**Arabidopsis thaliana At1g18850, F6A14.6 protein [AT1G18850]**

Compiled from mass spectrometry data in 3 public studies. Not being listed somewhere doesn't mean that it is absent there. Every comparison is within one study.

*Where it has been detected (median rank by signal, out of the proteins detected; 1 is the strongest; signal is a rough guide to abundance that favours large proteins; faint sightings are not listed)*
- embryo; rank 920 of 1900 (1 study)
- whole plant; rank 4500 of 10000 (1 study)

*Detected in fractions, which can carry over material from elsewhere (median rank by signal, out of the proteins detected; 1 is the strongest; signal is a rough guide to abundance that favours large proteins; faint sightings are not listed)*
- cultured cells, clathrin-coated vesicles; rank 830 of 3400 (1 study)